Protein content of human circulating erythrocytes (1 to 253 of 760)

Erythrocytes are the mature red blood cells. They have no nucleus, mitochondria or ribosomes and are largely filled with haemoglobin held in a spectrin-based membrane skeleton. Here erythrocytes were isolated from peripheral blood and their whole proteome was measured by label-free mass spectrometry.

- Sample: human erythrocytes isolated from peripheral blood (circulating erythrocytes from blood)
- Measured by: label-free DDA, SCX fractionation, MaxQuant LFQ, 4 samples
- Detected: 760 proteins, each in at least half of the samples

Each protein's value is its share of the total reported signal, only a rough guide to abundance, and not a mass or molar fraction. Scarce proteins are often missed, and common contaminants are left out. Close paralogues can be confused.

- HBB: 46%
- HBA1: 29%
- HBD: 6.6%
- CA1: 4.1%
- PRDX2: 2.6%
- SPTA1: 1%
- SLC4A1: 0.91%
- CA2: 0.83%
- CAT: 0.78%
- SPTB: 0.66%
- BLVRB: 0.35%
- ANK1: 0.3%
- HBG1: 0.28%
- S100A6: 0.26%
- PRDX6: 0.24%
- ACTB: 0.21%
- GAPDH: 0.16%
- LDHB: 0.13%
- SELENBP1: 0.12%
- SOD1: 0.12%
- SLC2A1: 0.1%
- BPGM: 0.1%
- EPB41: 0.1%
- S100A4: 0.096%
- YWHAE: 0.094%
- RPS27A/UBA52/UBB/…: 0.092%
- HSPA8: 0.086%
- PRDX1: 0.086%
- EPB42: 0.085%
- ALDOA: 0.085%
- PPIA: 0.084%
- PNP: 0.083%
- TPI1: 0.077%
- ALDH1A1: 0.075%
- PGK1: 0.071%
- RAN: 0.069%
- STOM: 0.067%
- SNCA: 0.066%
- GSTO1: 0.06%
- TXN: 0.058%
- PARK7: 0.058%
- AK1: 0.057%
- VCP: 0.056%
- HSP90AA1: 0.05%
- GDI2: 0.048%
- MDH1: 0.046%
- TPM3: 0.043%
- NME1: 0.043%
- ALAD: 0.042%
- ADD2: 0.037%
- STIP1: 0.034%
- CFL1: 0.033%
- PRPS1: 0.033%
- CALM3/CALM2/CALM1: 0.032%
- CCT8: 0.031%
- TGM2: 0.031%
- ADD1: 0.031%
- GCLC: 0.03%
- AHSP: 0.03%
- APEH: 0.029%
- TALDO1: 0.029%
- CA3: 0.028%
- CAST: 0.027%
- CAND1: 0.027%
- DMTN: 0.026%
- RNH1: 0.026%
- ENO1: 0.026%
- ST13/ST13P5: 0.026%
- DDI2: 0.026%
- CCT3: 0.025%
- UBE2V2: 0.025%
- AHCY: 0.025%
- EIF5A/EIF5AL1: 0.025%
- CCT2: 0.024%
- PGD: 0.024%
- CAPN1: 0.024%
- USP14: 0.024%
- UBA1: 0.023%
- PEBP1: 0.023%
- PSME1: 0.022%
- SRI: 0.022%
- RAD23A: 0.022%
- CCT6A: 0.021%
- HSPA1B/HSPA1A: 0.021%
- HPRT1: 0.021%
- DDT/DDTL: 0.02%
- YWHAZ: 0.02%
- HAGH: 0.019%
- MPP1: 0.019%
- CCT5: 0.019%
- PCMT1: 0.019%
- ACLY: 0.018%
- HMBS: 0.018%
- FLOT1: 0.018%
- PSMA7: 0.017%
- BLVRA: 0.017%
- PKLR: 0.017%
- ACP1: 0.017%
- CCT4: 0.016%
- ATIC: 0.016%
- NAPA: 0.016%
- EIF4A1: 0.016%
- GYPA: 0.015%
- TCP1: 0.015%
- NSFL1C: 0.014%
- PSMA1: 0.014%
- FLOT2: 0.014%
- USP5: 0.013%
- LDHA: 0.013%
- TKT: 0.013%
- YWHAB: 0.013%
- CCT7: 0.013%
- LXN: 0.013%
- SH3GLB2: 0.013%
- GOT1: 0.013%
- TMOD1: 0.012%
- HBQ1: 0.012%
- RANBP1: 0.012%
- UBE2O: 0.012%
- PSMA5: 0.012%
- SKP1: 0.011%
- USP15: 0.011%
- ESD: 0.011%
- MYH9: 0.011%
- XPO7: 0.011%
- OLA1: 0.011%
- PSMA4: 0.011%
- DPP3: 0.011%
- GFUS: 0.011%
- PSMA6: 0.011%
- TBCA: 0.011%
- GCLM: 0.011%
- PSMD9: 0.01%
- PTPA: 0.01%
- PA2G4: 0.01%
- CLTC: 0.01%
- HEBP1: 0.01%
- PSME2: 0.01%
- PPP2R1A: 0.0099%
- PSMB5: 0.0097%
- PDCD6IP: 0.0096%
- SH3BGRL: 0.0094%
- CAPNS1: 0.0093%
- HSPA4: 0.0091%
- PITHD1: 0.0088%
- MSN: 0.0088%
- ABHD14B: 0.0088%
- PSMB7: 0.0085%
- ANXA7: 0.0085%
- PAICS: 0.0084%
- GMPR: 0.0083%
- DDB1: 0.0083%
- PSMF1: 0.0083%
- UBE2N: 0.0082%
- PSMA3: 0.0082%
- NAPRT: 0.0082%
- PSMD2: 0.0081%
- MPST: 0.0079%
- YWHAQ: 0.0079%
- ADSL: 0.0078%
- NIF3L1: 0.0078%
- CARHSP1: 0.0078%
- GLOD4: 0.0077%
- OXSR1: 0.0077%
- KPNB1: 0.0076%
- GSR: 0.0076%
- CCS: 0.0075%
- MTPN: 0.0075%
- PIP4K2A: 0.0075%
- YOD1: 0.0075%
- GLO1: 0.0073%
- CAPZB: 0.0073%
- RAB1A: 0.0072%
- NAP1L4: 0.0072%
- ALDH9A1: 0.0071%
- PSMB6: 0.0071%
- CLIC1: 0.007%
- ARF1/ARF3: 0.0069%
- ARHGDIA: 0.0068%
- PSMC2: 0.0068%
- PGM2: 0.0067%
- YWHAG: 0.0067%
- LTA4H: 0.0066%
- UBAC1: 0.0066%
- PAFAH1B1: 0.0065%
- TPP2: 0.0064%
- LASP1: 0.0063%
- RNF123: 0.0062%
- PGAM1: 0.0061%
- CD47: 0.0061%
- GPX1: 0.0061%
- PSMC3: 0.006%
- MTHFD1: 0.0059%
- SH3BGRL3: 0.0058%
- FSCN1: 0.0058%
- PSMB1: 0.0058%
- MTAP: 0.0057%
- UBE2V1: 0.0057%
- COPS4: 0.0057%
- GLRX3: 0.0056%
- CBR1: 0.0056%
- APRT: 0.0056%
- FH: 0.0055%
- ALDH16A1: 0.0055%
- BOLA2: 0.0054%
- G6PD: 0.0054%
- HSP90AB1: 0.0054%
- WDR1: 0.0053%
- TAGLN2: 0.0052%
- PSMC6: 0.0051%
- AKR7A2: 0.0051%
- GSS: 0.005%
- NPEPPS: 0.005%
- AP2B1: 0.005%
- GSTP1: 0.005%
- RPIA: 0.0049%
- PSMD11: 0.0049%
- HINT1: 0.0049%
- TXNL1: 0.0048%
- GGCT: 0.0048%
- UBE2K: 0.0047%
- WBP2: 0.0047%
- FKBP1A: 0.0047%
- HSPA6/HSPA7: 0.0047%, found in 2 of 4
- PGM2L1: 0.0046%
- PSMD1: 0.0046%
- NSF: 0.0046%
- PAFAH1B3: 0.0046%
- ARHGDIB: 0.0045%
- UCHL3: 0.0045%
- BROX: 0.0045%
- FN1: 0.0044%
- FN3K: 0.0044%
- RUVBL2: 0.0043%
- PSMC4: 0.0042%
- AGO2: 0.0042%
- PPA1: 0.0041%
- GYPC: 0.0041%
- C9orf40: 0.004%
- ATP6V1A: 0.004%
- DNAJB2: 0.004%
- PSMC5: 0.004%
- PFKL: 0.004%
- PSMB2: 0.0039%
- PSMB3: 0.0039%
- CMPK1: 0.0039%
- STAM: 0.0038%
- NUTF2: 0.0038%, found in 3 of 4
- PSMA2: 0.0038%
- USP9X: 0.0038%
- TKFC: 0.0038%
- ARG1: 0.0037%
- PSMD5: 0.0037%

Haemoglobin chains, carbonic anhydrases 1 and 2, peroxiredoxin-2, catalase and the membrane-skeleton proteins band 3, spectrins and ankyrin-1 make up the top of the list. Antioxidant enzymes (SOD1, PRDX1, PRDX6, thioredoxin) and glycolytic enzymes such as GAPDH, aldolase A, TPI1 and PGK1 follow, reflecting the cell's reliance on anaerobic glycolysis and its protection against oxidative damage.